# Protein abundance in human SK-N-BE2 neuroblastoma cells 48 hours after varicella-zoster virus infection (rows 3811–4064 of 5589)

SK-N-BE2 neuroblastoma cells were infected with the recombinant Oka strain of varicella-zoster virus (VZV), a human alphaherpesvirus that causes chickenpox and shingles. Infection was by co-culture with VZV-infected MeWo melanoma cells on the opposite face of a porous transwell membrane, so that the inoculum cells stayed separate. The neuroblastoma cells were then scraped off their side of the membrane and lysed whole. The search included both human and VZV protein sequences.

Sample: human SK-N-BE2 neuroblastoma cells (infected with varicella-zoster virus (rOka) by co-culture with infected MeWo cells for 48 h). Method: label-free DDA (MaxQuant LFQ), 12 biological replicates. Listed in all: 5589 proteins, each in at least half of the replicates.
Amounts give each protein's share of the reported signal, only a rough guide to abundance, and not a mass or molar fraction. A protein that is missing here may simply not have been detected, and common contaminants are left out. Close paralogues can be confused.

| Gene | Protein name | Abundance (ppm) | Found in |
| --- | --- | --- | --- |
| KDM4B | Lysine-specific demethylase 4B | 16 | 12/12 |
| AAMP | Angio-associated migratory cell protein | 16 | 12/12 |
| EMC3 | ER membrane protein complex subunit 3 | 16 | 12/12 |
| GNG12 | Guanine nucleotide-binding protein G(I)/G(S)/G(O) subunit gamma-12 | 16 | 12/12 |
| TRMT61B | tRNA (adenine(58)-N(1))-methyltransferase, mitochondrial | 16 | 12/12 |
| VPS52 | Vacuolar protein sorting-associated protein 52 homolog | 16 | 12/12 |
| BPNT2 | Golgi-resident adenosine 3',5'-bisphosphate 3'-phosphatase | 16 | 12/12 |
| SPTY2D1 | Protein SPT2 homolog | 16 | 11/12 |
| CRIPT | Cysteine-rich PDZ-binding protein | 16 | 12/12 |
| MVB12A | Multivesicular body subunit 12A | 16 | 12/12 |
| ZNF281 | Zinc finger protein 281 | 16 | 12/12 |
| PDE6D | Retinal rod rhodopsin-sensitive cGMP 3',5'-cyclic phosphodiesterase subunit delta | 16 | 12/12 |
| SPOUT1 | 28S rRNA (uridine-N(3))-methyltransferase | 16 | 12/12 |
| HMGCL | Hydroxymethylglutaryl-CoA lyase, mitochondrial | 16 | 12/12 |
| SETD3 | Actin-histidine N-methyltransferase | 16 | 12/12 |
| CCDC22 | Coiled-coil domain-containing protein 22 | 16 | 12/12 |
| SNAPIN | SNARE-associated protein Snapin | 16 | 12/12 |
| ZNF512B | Zinc finger protein 512B | 16 | 12/12 |
| LIG1 | DNA ligase 1 | 16 | 12/12 |
| DNPEP | Aspartyl aminopeptidase | 16 | 12/12 |
| TMED8 | Protein TMED8 | 16 | 12/12 |
| ZGPAT | Zinc finger CCCH-type with G patch domain-containing protein | 16 | 12/12 |
| PAK1 | Serine/threonine-protein kinase PAK 1 | 16 | 12/12 |
| SLC30A9 | Proton-coupled zinc antiporter SLC30A9, mitochondrial | 16 | 12/12 |
| TM9SF1 | Transmembrane 9 superfamily member 1 | 16 | 12/12 |
| SPTLC2 | Serine palmitoyltransferase 2 | 16 | 12/12 |
| MAP2K7 | Dual specificity mitogen-activated protein kinase kinase 7 | 16 | 12/12 |
| STX10 | Syntaxin-10 | 16 | 12/12 |
| PIP4P1 | Type 1 phosphatidylinositol 4,5-bisphosphate 4-phosphatase | 16 | 12/12 |
| MT-ND4 | NADH-ubiquinone oxidoreductase chain 4 | 16 | 12/12 |
| SCAF1 | Splicing factor, arginine/serine-rich 19 | 16 | 12/12 |
| EI24 | Etoposide-induced protein 2.4 homolog | 16 | 12/12 |
| TRAPPC4 | Trafficking protein particle complex subunit 4 | 16 | 12/12 |
| SHC1 | SHC-transforming protein 1 | 16 | 12/12 |
| SLU7 | Pre-mRNA-splicing factor SLU7 | 16 | 12/12 |
| BRCA1 | Breast cancer type 1 susceptibility protein | 15 | 12/12 |
| PALM2AKAP2 | PALM2-AKAP2 fusion protein | 15 | 12/12 |
| HS1BP3 | HCLS1-binding protein 3 | 15 | 12/12 |
| PHRF1 | PHD and RING finger domain-containing protein 1 | 15 | 12/12 |
| IKBKG | NF-kappa-B essential modulator | 15 | 12/12 |
| SLX9 | Ribosome biogenesis protein SLX9 homolog | 15 | 12/12 |
| LARS2 | Leucine--tRNA ligase, mitochondrial | 15 | 12/12 |
| NCK1 | SH2/SH3 adapter protein NCK1 | 15 | 12/12 |
| C17orf75 | Protein Njmu-R1 | 15 | 12/12 |
| MASTL | Serine/threonine-protein kinase greatwall | 15 | 12/12 |
| NRF1 | Nuclear respiratory factor 1 | 15 | 11/12 |
| XIRP2 | Xin actin-binding repeat-containing protein 2 | 15 | 8/12 |
| DCLK2 | Serine/threonine-protein kinase DCLK2 | 15 | 12/12 |
| SDF2L1 | Stromal cell-derived factor 2-like protein 1 | 15 | 12/12 |
| PIH1D1 | PIH1 domain-containing protein 1 | 15 | 12/12 |
| KATNA1 | Katanin p60 ATPase-containing subunit A1 | 15 | 12/12 |
| COLEC11 | Collectin-11 | 15 | 12/12 |
| BCKDHB | 2-oxoisovalerate dehydrogenase subunit beta, mitochondrial | 15 | 11/12 |
| INTS8 | Integrator complex subunit 8 | 15 | 12/12 |
| CIAO3 | Cytosolic iron-sulfur assembly component 3 | 15 | 12/12 |
| PPP1R18 | Phostensin | 15 | 12/12 |
| CHUK | Inhibitor of nuclear factor kappa-B kinase subunit alpha | 15 | 12/12 |
| ABHD14B | Putative protein-lysine deacylase ABHD14B | 15 | 12/12 |
| POLR3D | DNA-directed RNA polymerase III subunit RPC4 | 15 | 12/12 |
| RTL8C/RTL8B | Retrotransposon Gag-like protein 8C | 15 | 12/12 |
| MAIP1 | m-AAA protease-interacting protein 1, mitochondrial | 15 | 12/12 |
| TP53 | Cellular tumor antigen p53 | 15 | 12/12 |
| CLU | Clusterin | 15 | 12/12 |
| ECHDC1 | Ethylmalonyl-CoA decarboxylase | 15 | 12/12 |
| CCDC97 | Coiled-coil domain-containing protein 97 | 15 | 11/12 |
| KBTBD11 | Kelch repeat and BTB domain-containing protein 11 | 15 | 12/12 |
| NOA1 | Nitric oxide-associated protein 1 | 15 | 12/12 |
| CBX2 | Chromobox protein homolog 2 | 15 | 12/12 |
| SLC35A4 | SLC35A4 upstream open reading frame protein | 15 | 10/12 |
| HSDL2 | Hydroxysteroid dehydrogenase-like protein 2 | 15 | 12/12 |
| CBFA2T2 | Protein CBFA2T2 | 15 | 12/12 |
| PPP4R3B | Serine/threonine-protein phosphatase 4 regulatory subunit 3B | 15 | 12/12 |
| SLC35E1 | Solute carrier family 35 member E1 | 15 | 12/12 |
| PANK4 | 4'-phosphopantetheine phosphatase | 15 | 12/12 |
| BCOR | BCL-6 corepressor | 15 | 12/12 |
| GOLGA7 | Golgin subfamily A member 7 | 15 | 12/12 |
| SMG1 | Serine/threonine-protein kinase SMG1 | 15 | 12/12 |
| SLC25A19 | Mitochondrial thiamine pyrophosphate carrier | 15 | 12/12 |
| FYTTD1 | UAP56-interacting factor | 15 | 12/12 |
| SNX17 | Sorting nexin-17 | 15 | 12/12 |
| THADA | tRNA (32-2'-O)-methyltransferase regulator THADA | 15 | 12/12 |
| DHODH | Dihydroorotate dehydrogenase (quinone), mitochondrial | 15 | 12/12 |
| NAA20 | N-alpha-acetyltransferase 20 | 15 | 12/12 |
| STK38 | Serine/threonine-protein kinase 38 | 15 | 12/12 |
| ANKS1A | Ankyrin repeat and SAM domain-containing protein 1A | 15 | 12/12 |
| HSCB | Iron-sulfur cluster co-chaperone protein HscB | 15 | 10/12 |
| DCTN6 | Dynactin subunit 6 | 15 | 11/12 |
| ERCC4 | DNA repair endonuclease XPF | 15 | 12/12 |
| SLC25A32 | Solute carrier family 25 member 32 | 15 | 12/12 |
| UPF3B | Regulator of nonsense transcripts 3B | 15 | 12/12 |
| SMN1 | Survival motor neuron protein | 15 | 12/12 |
| COQ6 | Ubiquinone biosynthesis monooxygenase COQ6, mitochondrial | 15 | 12/12 |
| PAXIP1 | PAX-interacting protein 1 | 15 | 12/12 |
| PKN2 | Serine/threonine-protein kinase N2 | 15 | 12/12 |
| GNG5 | Guanine nucleotide-binding protein G(I)/G(S)/G(O) subunit gamma-5 | 15 | 11/12 |
| PCIF1 | mRNA (2'-O-methyladenosine-N(6)-)-methyltransferase | 15 | 12/12 |
| LSAMP | Limbic system-associated membrane protein | 15 | 12/12 |
| ATP7A | Copper-transporting ATPase 1 | 15 | 12/12 |
| MAB21L1 | Putative nucleotidyltransferase MAB21L1 | 15 | 12/12 |
| MNAT1 | CDK-activating kinase assembly factor MAT1 | 15 | 12/12 |
| MRPL42 | Large ribosomal subunit protein mL42 | 15 | 12/12 |
| POU2F1/POU2F3 | POU domain, class 2, transcription factor 1 | 15 | 12/12 |
| MED20 | Mediator of RNA polymerase II transcription subunit 20 | 15 | 12/12 |
| PTGR1 | Prostaglandin reductase 1 | 15 | 10/12 |
| NDRG1 | Protein NDRG1 | 15 | 11/12 |
| ARFGEF2 | Brefeldin A-inhibited guanine nucleotide-exchange protein 2 | 15 | 12/12 |
| TFAP4 | Transcription factor AP-4 | 15 | 12/12 |
| DCTN5 | Dynactin subunit 5 | 15 | 12/12 |
| BRI3BP | BRI3-binding protein | 15 | 11/12 |
| THAP11 | THAP domain-containing protein 11 | 15 | 12/12 |
| USP32 | Ubiquitin carboxyl-terminal hydrolase 32 | 15 | 12/12 |
| RAB9A | Ras-related protein Rab-9A | 15 | 12/12 |
| MRPL34 | Large ribosomal subunit protein bL34m | 15 | 12/12 |
| CEP43 | Centrosomal protein 43 | 15 | 12/12 |
| GOSR1 | Golgi SNAP receptor complex member 1 | 15 | 12/12 |
| RPIA | Ribose-5-phosphate isomerase | 15 | 12/12 |
| MAPK14 | Mitogen-activated protein kinase 14 | 15 | 12/12 |
| SCNM1 | Sodium channel modifier 1 | 15 | 12/12 |
| HDDC2 | 5'-deoxynucleotidase HDDC2 | 15 | 12/12 |
| CEP41 | Centrosomal protein of 41 kDa | 15 | 12/12 |
| SIRT5 | NAD-dependent protein deacylase sirtuin-5, mitochondrial | 15 | 12/12 |
| GGCX | Vitamin K-dependent gamma-carboxylase | 15 | 12/12 |
| RPP38 | Ribonuclease P protein subunit p38 | 15 | 12/12 |
| MCU | Calcium uniporter protein, mitochondrial | 15 | 12/12 |
| PPM1L | Protein phosphatase 1L | 15 | 12/12 |
| CCDC50 | Coiled-coil domain-containing protein 50 | 15 | 12/12 |
| POLR2J/POLR2J2/POLR2J3 | DNA-directed RNA polymerase II subunit RPB11-a | 15 | 12/12 |
| KCTD3 | BTB/POZ domain-containing protein KCTD3 | 15 | 12/12 |
| VPS18 | Vacuolar protein sorting-associated protein 18 homolog | 15 | 12/12 |
| ATPAF1 | ATP synthase mitochondrial F1 complex assembly factor 1 | 14 | 11/12 |
| RPS19BP1 | Active regulator of SIRT1 | 14 | 12/12 |
| ANAPC5 | Anaphase-promoting complex subunit 5 | 14 | 12/12 |
| NSRP1 | Nuclear speckle splicing regulatory protein 1 | 14 | 12/12 |
| SH3BP4 | SH3 domain-binding protein 4 | 14 | 12/12 |
| TONSL | Tonsoku-like protein | 14 | 12/12 |
| WIPF1 | WAS/WASL-interacting protein family member 1 | 14 | 12/12 |
| CUL4A | Cullin-4A | 14 | 12/12 |
| RUFY1 | RUN and FYVE domain-containing protein 1 | 14 | 12/12 |
| FN3K | Fructosamine-3-kinase | 14 | 12/12 |
| RNASEH2C | Ribonuclease H2 subunit C | 14 | 11/12 |
| ENG | Endoglin | 14 | 12/12 |
| PTPN9 | Tyrosine-protein phosphatase non-receptor type 9 | 14 | 12/12 |
| PCGF2 | Polycomb group RING finger protein 2 | 14 | 12/12 |
| TP53RK | EKC/KEOPS complex subunit TP53RK | 14 | 12/12 |
| CNOT3 | CCR4-NOT transcription complex subunit 3 | 14 | 12/12 |
| CLPTM1L | Lipid scramblase CLPTM1L | 14 | 12/12 |
| STRIP1 | Striatin-interacting protein 1 | 14 | 11/12 |
| GLUL | Glutamine synthetase | 14 | 12/12 |
| RPAP1 | RNA polymerase II-associated protein 1 | 14 | 12/12 |
| UQCR10 | Cytochrome b-c1 complex subunit 9 | 14 | 12/12 |
| RBBP9 | Serine hydrolase RBBP9 | 14 | 12/12 |
| NDFIP1 | NEDD4 family-interacting protein 1 | 14 | 12/12 |
| NACAD | NAC-alpha domain-containing protein 1 | 14 | 12/12 |
| MRPL35 | Large ribosomal subunit protein bL35m | 14 | 12/12 |
| ATRIP | ATR-interacting protein | 14 | 7/12 |
| CHRAC1 | Chromatin accessibility complex protein 1 | 14 | 12/12 |
| TMEM30A | Cell cycle control protein 50A | 14 | 12/12 |
| SRCAP | Helicase SRCAP | 14 | 12/12 |
| TTI1 | TELO2-interacting protein 1 homolog | 14 | 12/12 |
| POLR2I | DNA-directed RNA polymerase II subunit RPB9 | 14 | 12/12 |
| PICK1 | PRKCA-binding protein | 14 | 12/12 |
| GSTK1 | Glutathione S-transferase kappa 1 | 14 | 12/12 |
| PCID2 | PCI domain-containing protein 2 | 14 | 12/12 |
| CBLL1 | E3 ubiquitin-protein ligase Hakai | 14 | 12/12 |
| FAM169A | Soluble lamin-associated protein of 75 kDa | 14 | 12/12 |
| PRKACA | cAMP-dependent protein kinase catalytic subunit alpha | 14 | 8/12 |
| ARPC1B | Actin-related protein 2/3 complex subunit 1B | 14 | 11/12 |
| TCP11L1 | T-complex protein 11-like protein 1 | 14 | 12/12 |
| POLG | DNA polymerase subunit gamma-1 | 14 | 12/12 |
| FAM118B | Protein FAM118B | 14 | 12/12 |
| ZNF629 | Zinc finger protein 629 | 14 | 12/12 |
| ARFGAP3 | ADP-ribosylation factor GTPase-activating protein 3 | 14 | 12/12 |
| PRUNE1 | Exopolyphosphatase PRUNE1 | 14 | 12/12 |
| NACC1 | Nucleus accumbens-associated protein 1 | 14 | 12/12 |
| SEPTIN8 | Septin-8 | 14 | 12/12 |
| GTPBP6 | Putative GTP-binding protein 6 | 14 | 12/12 |
| LGMN | Legumain | 14 | 12/12 |
| GFUS | GDP-L-fucose synthase | 14 | 10/12 |
| ATG5 | Autophagy protein 5 | 14 | 12/12 |
| ENDOD1 | Endonuclease domain-containing 1 protein | 14 | 12/12 |
| ALG5 | Dolichyl-phosphate beta-glucosyltransferase | 14 | 12/12 |
| CUSTOS | Protein CUSTOS | 14 | 12/12 |
| KCNAB2 | Voltage-gated potassium channel subunit beta-2 | 14 | 12/12 |
| WDFY1 | WD repeat and FYVE domain-containing protein 1 | 14 | 12/12 |
| RALGAPA1 | Ral GTPase-activating protein subunit alpha-1 | 14 | 12/12 |
| SMC6 | Structural maintenance of chromosomes protein 6 | 14 | 12/12 |
| SPRY4 | Protein sprouty homolog 4 | 14 | 12/12 |
| PGAM2 | Phosphoglycerate mutase 2 | 14 | 12/12 |
| RPUSD4 | Pseudouridylate synthase RPUSD4, mitochondrial | 14 | 12/12 |
| MAP3K20 | Mitogen-activated protein kinase kinase kinase 20 | 14 | 12/12 |
| SRPK2 | SRSF protein kinase 2 | 14 | 12/12 |
| NPTN | Neuroplastin | 14 | 12/12 |
| GNPDA2 | Glucosamine-6-phosphate deaminase 2 | 14 | 12/12 |
| KDM1B | Lysine-specific histone demethylase 2 | 14 | 12/12 |
| PSD3 | PH and SEC7 domain-containing protein 3 | 14 | 12/12 |
| RYBP | RING1 and YY1-binding protein | 14 | 12/12 |
| DNAJC5 | DnaJ homolog subfamily C member 5 | 14 | 12/12 |
| CCDC90B | Coiled-coil domain-containing protein 90B, mitochondrial | 14 | 12/12 |
| SMC5 | Structural maintenance of chromosomes protein 5 | 14 | 12/12 |
| SURF2 | Surfeit locus protein 2 | 14 | 12/12 |
| UIMC1 | BRCA1-A complex subunit RAP80 | 14 | 12/12 |
| PTBP3 | Polypyrimidine tract-binding protein 3 | 14 | 12/12 |
| PPIL2 | RING-type E3 ubiquitin-protein ligase PPIL2 | 14 | 12/12 |
| CDC42BPA | Serine/threonine-protein kinase MRCK alpha | 14 | 11/12 |
| GSK3A | Glycogen synthase kinase-3 alpha | 14 | 12/12 |
| VAMP4 | Vesicle-associated membrane protein 4 | 14 | 11/12 |
| NDUFA11 | NADH dehydrogenase [ubiquinone] 1 alpha subcomplex subunit 11 | 14 | 11/12 |
| FUNDC2 | FUN14 domain-containing protein 2 | 14 | 10/12 |
| GLE1 | mRNA export factor GLE1 | 14 | 12/12 |
| ITCH | E3 ubiquitin-protein ligase Itchy homolog | 14 | 12/12 |
| RPE | Ribulose-phosphate 3-epimerase | 14 | 12/12 |
| ARPIN | Arpin | 14 | 12/12 |
| ADD3 | Gamma-adducin | 14 | 12/12 |
| ASCC2 | Activating signal cointegrator 1 complex subunit 2 | 14 | 12/12 |
| TTYH3 | Protein tweety homolog 3 | 14 | 12/12 |
| PALD1 | Paladin | 14 | 12/12 |
| GUF1 | Translation factor GUF1, mitochondrial | 14 | 12/12 |
| RBIS | Ribosomal biogenesis factor | 14 | 10/12 |
| GMIP | GEM-interacting protein | 14 | 12/12 |
| COL6A1 | Collagen alpha-1(VI) chain | 14 | 12/12 |
| CNOT7 | CCR4-NOT transcription complex subunit 7 | 14 | 12/12 |
| PKN1 | Serine/threonine-protein kinase N1 | 14 | 9/12 |
| KIF3A | Kinesin-like protein KIF3A | 14 | 12/12 |
| C11orf68 | UPF0696 protein C11orf68 | 14 | 12/12 |
| CCZ1/CCZ1B | Vacuolar fusion protein CCZ1 homolog | 14 | 12/12 |
| TUBGCP3 | Gamma-tubulin complex component 3 | 14 | 12/12 |
| IRF2BP1 | Interferon regulatory factor 2-binding protein 1 | 14 | 12/12 |
| DLK1 | Protein delta homolog 1 | 14 | 12/12 |
| TENT4B | Terminal nucleotidyltransferase 4B | 14 | 12/12 |
| ENDOG | Endonuclease G, mitochondrial | 13 | 12/12 |
| THUMPD3 | tRNA (guanine(6)-N(2))-methyltransferase THUMP3 | 13 | 12/12 |
| ATG16L1 | Autophagy-related protein 16-1 | 13 | 12/12 |
| GUCY1A1 | Guanylate cyclase soluble subunit alpha-1 | 13 | 12/12 |
| KTI12 | Protein KTI12 homolog | 13 | 12/12 |
| CEP85 | Centrosomal protein of 85 kDa | 13 | 12/12 |
| EML5 | Echinoderm microtubule-associated protein-like 5 | 13 | 12/12 |
| PPP2R5C | Serine/threonine-protein phosphatase 2A 56 kDa regulatory subunit gamma isoform | 13 | 10/12 |
| POTEE/POTEF/POTEI/… | POTE ankyrin domain family member E | 13 | 8/12 |
| EPN2 | Epsin-2 | 13 | 12/12 |
| CHMP3 | Charged multivesicular body protein 3 | 13 | 12/12 |
| ZNF593 | Zinc finger protein 593 | 13 | 12/12 |
| STAMBPL1 | AMSH-like protease | 13 | 12/12 |
| GOLM2 | Protein GOLM2 | 13 | 12/12 |
| RBM45 | RNA-binding protein 45 | 13 | 12/12 |
| MAGED1 | Melanoma-associated antigen D1 | 13 | 12/12 |
| ZNF292 | Zinc finger protein 292 | 13 | 12/12 |
| EXTL3 | Exostosin-like 3 | 13 | 11/12 |
| POLR2D | DNA-directed RNA polymerase II subunit RPB4 | 13 | 12/12 |
| ASAP2 | Arf-GAP with SH3 domain, ANK repeat and PH domain-containing protein 2 | 13 | 11/12 |
| STK4 | Serine/threonine-protein kinase 4 | 13 | 11/12 |
| CPE | Carboxypeptidase E | 13 | 12/12 |
| SHPRH | E3 ubiquitin-protein ligase SHPRH | 13 | 9/12 |
| MPHOSPH8 | M-phase phosphoprotein 8 | 13 | 12/12 |
| RUFY3 | Protein RUFY3 | 13 | 12/12 |